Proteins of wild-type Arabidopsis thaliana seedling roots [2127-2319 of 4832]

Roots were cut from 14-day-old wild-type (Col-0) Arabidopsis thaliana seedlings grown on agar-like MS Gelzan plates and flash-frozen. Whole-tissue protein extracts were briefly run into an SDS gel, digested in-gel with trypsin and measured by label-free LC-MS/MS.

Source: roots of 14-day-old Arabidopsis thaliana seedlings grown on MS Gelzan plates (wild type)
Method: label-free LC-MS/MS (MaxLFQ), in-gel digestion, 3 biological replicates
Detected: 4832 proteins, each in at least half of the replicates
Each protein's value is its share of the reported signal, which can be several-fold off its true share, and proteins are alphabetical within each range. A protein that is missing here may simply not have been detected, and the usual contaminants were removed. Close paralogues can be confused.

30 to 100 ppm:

| Gene | Accession | Protein |
| --- | --- | --- |
| AAE17 | F4KBF3 | Probable acyl-activating enzyme 17, peroxisomal |
| ABH1 | Q9SIU2 | Nuclear cap-binding protein subunit 1 |
| ADF10 | Q9LQ81 | Actin-depolymerizing factor 10 |
| AFB3 | Q9LPW7 | Protein AUXIN SIGNALING F-BOX 3 |
| AGD5 | Q9FL69 | ADP-ribosylation factor GTPase-activating protein AGD5 |
| AHL19 | Q9SR17 | AT-hook motif nuclear-localized protein 19 |
| ALAAT2 | Q9LDV4 | Alanine aminotransferase 2, mitochondrial |
| ALBA1 | AT1G29250.1 | INVOLVED IN rRNA PROCESSING 5 |
| ALEU | Q8H166 | Thiol protease aleurain |
| ARA1 | O23461 | L-arabinokinase |
| At1g02816 | AT1G02816 | Uncharacterized protein |
| At1g03900 | Q681Q7 | Uncharacterized protein At1g03900 |
| At1g06900 | F4HNU6 | Nardilysin-like |
| At1g14710 | AT1G14710 | (thale cress) hypothetical protein |
| At1g33170 | Q9C884 | Probable methyltransferase PMT18 |
| At1g44800 | Q9LPF1 | WAT1-related protein At1g44800 |
| At1g44820 | AT1G44820 | At1g44820 |
| At1g52730 | AT1G52730 | Serine-threonine kinase receptor-associated protein |
| At1g56190 | P50318 | Phosphoglycerate kinase 2, chloroplastic |
| At1g61730 | Q9SYA9 | Probable transcription factor At1g61730 |
| At1g66680 | AT1G66680 | AR401 |
| At1g75220 | Q9FRL3 | Sugar transporter ERD6-like 6 |
| At1g77330 | Q0WPW4 | 1-aminocyclopropane-1-carboxylate oxidase 5 |
| At1g80270 | Q9C977 | Pentatricopeptide repeat-containing protein At1g80270, mitochondrial |
| At2g05830 | Q9ZUG4 | Methylthioribose-1-phosphate isomerase |
| At2g20760 | Q9SKU1 | Clathrin light chain 1 |
| At2g25530 | AT2G25530 | AFG1-like ATPase family protein |
| At2g27140 | AT2G27140 | At2g27140 |
| At2g45640 | O64644 | Histone deacetylase complex subunit SAP18 |
| At2g47060 | O80719 | Probable receptor-like protein kinase At2g47060 |
| At3g03920 | Q8VZT0 | Putative H/ACA ribonucleoprotein complex subunit 1-like protein 1 |
| At3g04010 | AT3G04010 | glucan endo-1,3-beta-D-glucosidase |
| At3g06390 | Q9SQU2 | CASP-like protein 1D2 |
| At3g07470 | AT3G07470 | DUF538 family protein |
| At3g07570 | Q0WRW8 | Cytochrome b561 and DOMON domain-containing protein At3g07570 |
| At3g11930 | AT3G11930 | UspA domain-containing protein |
| At3g15260 | Q9LDA7 | Probable protein phosphatase 2C 39 |
| At3g18410 | Q94C12 | NADH dehydrogenase [ubiquinone] 1 beta subcomplex subunit 10-B |
| At3g49470 | Q94JX9 | Nascent polypeptide-associated complex subunit alpha-like protein 2 |
| At3g58140 | Q94K73 | Phenylalanine--tRNA ligase, chloroplastic/mitochondrial |
| At4g02360 | AT4G02360 | T14P8.17 |
| At4g09750 | AT4G09750 | NAD(P)-binding Rossmann-fold superfamily protein |
| At4g18930 | O04147 | Cyclic phosphodiesterase |
| At4g30990 | AT4G30990 | ARM repeat superfamily protein |
| At4g31810 | Q8RXN4 | Small ribosomal subunit protein mS47 |
| At4g34920 | AT4G34920 | Phosphatidylinositol-specific phospholipase C X domain-containing protein |
| At4g35785 | AT4G35785 | RNA-binding (RRM/RBD/RNP motifs) family protein |
| At5g03345 | Q2HIM5 | Membrane magnesium transporter |
| At5g15750 | AT5G15750 | U3 small nucleolar ribonucleoprotein protein IMP3 |
| At5g15870 | AT5G15870 | glucan endo-1,3-beta-D-glucosidase |
| At5g22020 | AT5G22020 | At5g22020 |
| At5g41770 | AT5G41770 | Crooked neck protein, putative / cell cycle protein |
| At5g42250 | Q9FH04 | Alcohol dehydrogenase-like 7 |
| At5g42570 | AT5G42570 | Endoplasmic reticulum transmembrane protein |
| At5g49555 | AT5G49555 | Pyridine nucleotide-disulfide oxidoreductase domain-containing protein 2 |
| At5g49980 | Q9LTX2 | Transport inhibitor response 1-like protein |
| At5g65750 | AT5G65750 | 2-oxoglutarate dehydrogenase, E1 component |
| AtTRM6 | AT2G45730.1 | tRNA methyltransferase 6 |
| AXR4 | Q9FZ33 | Protein AUXIN RESPONSE 4 |
| BGAL1 | Q9SCW1 | Beta-galactosidase 1 |
| BGAL5 | Q9MAJ7 | Beta-galactosidase 5 |
| BIA2 | AT5G47950.1 | HXXXD-type acyl-transferase family protein, BRASSINOSTEROID INACTIVATOR2 |
| BIG2 | Q9LZX8 | Brefeldin A-inhibited guanine nucleotide-exchange protein 2 |
| BRO1 | F4HXZ1 | Vacuolar-sorting protein BRO1 |
| BSK1 | Q944A7 | Serine/threonine-protein kinase BSK1 |
| BUB3.1 | Q9LJN8 | Mitotic checkpoint protein BUB3.1 |
| CALS10 | Q9SJM0 | Callose synthase 10 |
| CDS1 | O04928 | Phosphatidate cytidylyltransferase 1 |
| CESA1 | O48946 | Cellulose synthase A catalytic subunit 1 [UDP-forming] |
| CHS | P13114 | Chalcone synthase |
| CKA2 | Q08466 | Casein kinase II subunit alpha-2 |
| CLPB3 | Q9LF37 | Chaperone protein ClpB3, chloroplastic |
| CLPR1 | Q9XJ35 | ATP-dependent Clp protease proteolytic subunit-related protein 1, chloroplastic |
| CLPR2 | Q9XJ36 | ATP-dependent Clp protease proteolytic subunit-related protein 2, chloroplastic |
| COG5 | Q9C9V9 | Conserved oligomeric Golgi complex subunit 5 |
| CP29B | Q9ZUU4 | RNA-binding protein CP29B, chloroplastic |
| CSLE1 | Q8VZK9 | Cellulose synthase-like protein E1 |
| CSN8 | P43255 | COP9 signalosome complex subunit 8 |
| CSP3 | Q94C69 | Cold shock domain-containing protein 3 |
| CYCLASE2 | Q94JT5 | Cyclase-like protein 2 |
| CYP74A | Q96242 | Allene oxide synthase, chloroplastic |
| CYP84A1 | Q42600 | Cytochrome P450 84A1 |
| DEK4 | F4K4Y5 | DEK domain-containing chromatin-associated protein 4 |
| ECT5 | AT3G13060 | evolutionarily conserved C-terminal region 5 |
| EDS1 | Q9SU72 | Protein EDS1 |
| EFTS | Q5XF75 | Elongation factor Ts, mitochondrial |
| EIN2 | Q9S814 | Ethylene-insensitive protein 2 |
| EXPA14 | Q9FMA0 | Expansin-A14 |
| FAO4B | Q94BP3 | Long-chain-alcohol oxidase FAO4B |
| FIM5 | Q9FKI0 | Fimbrin-5 |
| FLA7 | Q9SJ81 | Fasciclin-like arabinogalactan protein 7 |
| FLK | Q9SR13 | Flowering locus K homology domain |
| FMOGS-OX5 | A8MRX0 | Flavin-containing monooxygenase FMO GS-OX5 |
| FTIP4 | Q9C8H3 | FT-interacting protein 4 |
| FTSH11 | Q9FGM0 | ATP-dependent zinc metalloprotease FTSH 11, chloroplastic/mitochondrial |
| FYPP1 | Q9SX52 | Phytochrome-associated serine/threonine-protein phosphatase 1 |
| GCS1 | F4HTM3 | Mannosyl-oligosaccharide glucosidase GCS1 |
| GCS2 | Q84M89 | Alpha-glucosidase 2 |
| GFA2 | Q8GWW8 | Chaperone protein dnaJ GFA2, mitochondrial |
| GLYK | Q944I4 | D-glycerate 3-kinase, chloroplastic |
| GPAT4 | Q9LMM0 | Glycerol-3-phosphate 2-O-acyltransferase 4 |
| GPX5 | Q9LYB4 | Probable glutathione peroxidase 5 |
| GRV2 | F4IVL6 | DnaJ homolog subfamily C GRV2 |
| GRXC2 | Q9FNE2 | Glutaredoxin-C2 |
| GYRA | Q9CAF6 | DNA gyrase subunit A, chloroplastic/mitochondrial |
| HEMC | Q43316 | Porphobilinogen deaminase, chloroplastic |
| HLP1 | AT5G40490.1 | RNA-binding glycine-rich protein D5 |
| HNL | Q9LFT6 | Alpha-hydroxynitrile lyase |
| HPAT2 | Q494Q2 | Hydroxyproline O-arabinosyltransferase 2 |
| HSP90-1 | P27323 | Heat shock protein 90-1 |
| IMPA6 | Q9FWY7 | Importin subunit alpha-6 |
| JMJ30 | Q8RWR1 | Lysine-specific demethylase JMJ30 |
| KAS2 | Q9C9P4 | 3-oxoacyl-[acyl-carrier-protein] synthase II, chloroplastic |
| KCS9 | Q9SIX1 | 3-ketoacyl-CoA synthase 9 |
| KEA2 | O65272 | K(+) efflux antiporter 2, chloroplastic |
| KIN10 | Q38997 | SNF1-related protein kinase catalytic subunit alpha KIN10 |
| KIN11 | P92958 | SNF1-related protein kinase catalytic subunit alpha KIN11 |
| LRR-RLK | C0LGN2 | Probable leucine-rich repeat receptor-like serine/threonine-protein kinase At3g14840 |
| LRS1 | AT3G05090.1 | LATERAL ROOT STIMULATOR 1 |
| MAGL16 | AT5G19290.1 |  |
| MAMYB | Q9ASQ2 | Transcription factor MAMYB |
| NCBP | Q9FK59 | Eukaryotic translation initiation factor NCBP |
| NHL3 | Q9FNH6 | NDR1/HIN1-like protein 3 |
| NLP2 | Q94JV5 | Deaminated glutathione amidase, chloroplastic/cytosolic |
| NOP2A | Q9FG73 | 25S rRNA (cytosine-C(5))-methyltransferase NOP2A |
| NUDT19 | Q94A82 | Nudix hydrolase 19, chloroplastic |
| NUP98A | Q8RY25 | Nuclear pore complex protein NUP98A |
| OFUT15 | F4HYR4 | O-fucosyltransferase 15 |
| OMA1 | Q9FLI5 | Mitochondrial metalloendopeptidase OMA1 |
| OSCA1.2 | Q5XEZ5 | Hyperosmolality-gated Ca2+ permeable channel 1.2 |
| OVA2 | Q8RXK8 | Isoleucine--tRNA ligase, chloroplastic/mitochondrial |
| PAHX | Q9ZVF6 | Phytanoyl-CoA dioxygenase |
| PAP3 | O82291 | Probable plastid-lipid-associated protein 3, chloroplastic |
| PDC2 | Q9FFT4 | Pyruvate decarboxylase 2 |
| PER26 | O22862 | Probable peroxidase 26 |
| PER31 | Q9LHA7 | Peroxidase 31 |
| PER38 | Q9LDA4 | Peroxidase 38 |
| PER73 | Q43873 | Peroxidase 73 |
| PGF12 | AT4G23500 | Polygalacturonase Clade F 12 |
| PHB6 | Q9SIL6 | Prohibitin-6, mitochondrial |
| PMK | Q9C6T1 | Phosphomevalonate kinase, peroxisomal |
| PNM1 | Q9FME4 | Small ribosomal subunit protein mL104 (rPPR9) |
| PP2A2 | Q07098 | Serine/threonine-protein phosphatase PP2A-2 catalytic subunit |
| PRMT12 | O82210 | Probable protein arginine N-methyltransferase 1.2 |
| PROC1 | P54904 | Pyrroline-5-carboxylate reductase |
| PSL4 | Q9FM96 | Glucosidase 2 subunit beta |
| PTI12 | O49339 | PTI1-like tyrosine-protein kinase 2 |
| PUMY | Q84K35 | Pseudouridine-5'-phosphate glycosidase |
| RABE1C | P28186 | Ras-related protein RABE1c |
| RABG3D | Q9C820 | Ras-related protein RABG3d |
| RBB1 | AT5G40450 | Regulator of bulb biogenesis1 |
| RFS2 | Q94A08 | Probable galactinol--sucrose galactosyltransferase 2 |
| RH40 | Q9SQV1 | DEAD-box ATP-dependent RNA helicase 40 |
| RH52 | Q9M2F9 | DEAD-box ATP-dependent RNA helicase 52 |
| RPL35AD | P51422 | Large ribosomal subunit protein eL33x |
| RPP1A | Q8LCW9 | Large ribosomal subunit protein P1w |
| RPP1C | Q8LEQ0 | Large ribosomal subunit protein P1y |
| RPS10 | P42797 | Small ribosomal subunit protein uS10m |
| RPS11B | O65569 | Small ribosomal subunit protein uS17y |
| rps4 | P56799 | Small ribosomal subunit protein uS4c |
| RPS6A | O48549 | Small ribosomal subunit protein eS6z |
| RST1 | Q7XZF5 | Protein RST1 |
| RTNLB4 | Q9FFS0 | Reticulon-like protein B4 |
| SAT5 | Q42538 | Serine acetyltransferase 5 |
| SCD2 | Q8RWD5 | Coiled-coil domain-containing protein SCD2 |
| SCPL48 | Q56WF8 | Serine carboxypeptidase-like 48 |
| SDP6 | Q9SS48 | Glycerol-3-phosphate dehydrogenase SDP6, mitochondrial |
| SEC8 | Q93YU5 | Exocyst complex component SEC8 |
| SKIP16 | Q9LND7 | F-box protein SKIP16 |
| SPMS | Q94BN2 | Spermine synthase |
| SPS2 | Q9FY54 | Probable sucrose-phosphate synthase 2 |
| SR34A | A2RVS6 | Serine/arginine-rich splicing factor SR34A |
| SRK2I | Q39193 | Serine/threonine-protein kinase SRK2I |
| SRP19 | Q943Z6 | Signal recognition particle 19 kDa protein |
| SUMO1 | P55852 | Small ubiquitin-related modifier 1 |
| TIC22 | Q9SZB2 | Protein TIC 22, chloroplastic |
| TIM17-2 | Q9SP35 | Mitochondrial import inner membrane translocase subunit TIM17-2 |
| TPS10 | O80738 | Probable alpha,alpha-trehalose-phosphate synthase [UDP-forming] 10 |
| TPS9 | Q9LRA7 | Probable alpha,alpha-trehalose-phosphate synthase [UDP-forming] 9 |
| TRS33 | AT3G05000.1 |  |
| TTM3 | Q9SIY3 | Triphosphate tunnel metalloenzyme 3 |
| TUBB1 | P12411 | Tubulin beta-1 chain |
| U2A' | P43333 | U2 small nuclear ribonucleoprotein A' |
| UAH | Q8VXY9 | Ureidoglycolate hydrolase |
| UBC9 | P35132 | SUMO-conjugating enzyme UBC9 |
| UCH2 | O04482 | Ubiquitin carboxyl-terminal hydrolase 2 |
| UGT71C3 | Q9LML7 | UDP-glycosyltransferase 71C3 |
| UKL1 | Q9FKS0 | Uridine/cytidine kinase UKL1, chloroplastic |
| UXS1 | Q8VZC0 | UDP-glucuronic acid decarboxylase 1 |
| VHA-a2 | Q9SJT7 | V-type proton ATPase subunit a2 |
| VIK | Q9XI87 | Serine/threonine-protein kinase VIK |
| VSP2 | O82122 | Vegetative storage protein 2 |
| VSR6 | Q9FYH7 | Vacuolar-sorting receptor 6 |